== Caenorhabditis elegans cyn-1 (Peptidyl-prolyl cis-trans isomerase 1) ==

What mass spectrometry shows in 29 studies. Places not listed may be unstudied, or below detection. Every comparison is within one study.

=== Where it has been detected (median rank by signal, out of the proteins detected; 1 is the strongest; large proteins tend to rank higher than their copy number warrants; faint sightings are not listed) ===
• adult worm: rank 320 of 2100 (1 study)
• whole worm: rank 290 of 1400 (1 study)
• whole animal: rank 540 of 4300 (3 studies, 270 to 670)
• whole organism: rank 620 of 3800 (7 studies, 140 to 2000)
• whole body: rank 720 of 4900 (8 studies, middle half 530 to 800)
• L4 larva: rank 660 of 3800 (2 studies, 600 to 710)
• larva: rank 670 of 3300 (1 study)
• dauer larva: rank 750 of 3100 (1 study)
• intestine: rank 630 of 2100 (1 study)
• gravid adult: rank 800 of 3400 (1 study)
• gonad: rank 700 of 2500 (1 study)
• embryo: rank 860 of 1900 (1 study)
• young adult: rank 1500 of 5200 (2 studies, 1000 to 2000)

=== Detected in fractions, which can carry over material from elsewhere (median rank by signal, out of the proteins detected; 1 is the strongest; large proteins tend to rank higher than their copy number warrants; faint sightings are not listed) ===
• whole-animal lysate, soluble fraction: rank 650 of 4000 (1 study)
• whole animal, insoluble fraction: rank 820 of 3900 (1 study)
• whole animal, polysomes: rank 830 of 2900 (1 study)
• L4 larva, mitochondria: rank 1500 of 5900 (1 study)

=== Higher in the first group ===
• daf-2(e1370) vs wild type, both at day 15 of adulthood — whole adult C. elegans worms — 1.5x (n=4)

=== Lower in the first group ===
• day 6 vs day 0, wild type — insoluble protein aggregates from Caenorhabditis elegans — 1.8x (n=3)
• added Sip1 vs no added chaperone — insoluble fraction of lysate from non-synchronized hsp-17 deletion Caenorhabditis elegans heated at 37 °C — 1.7x (n=4)

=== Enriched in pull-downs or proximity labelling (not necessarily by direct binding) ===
• ENDU-2::EGFP pull-down vs control pull-down — anti-GFP immunoprecipitates from Caenorhabditis elegans animals — quantified only in ENDU-2 IP (n=2)

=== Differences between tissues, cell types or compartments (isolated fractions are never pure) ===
• gonad vs intestine, tissue pooled from five worms — Caenorhabditis elegans — 1.5x lower (n=4)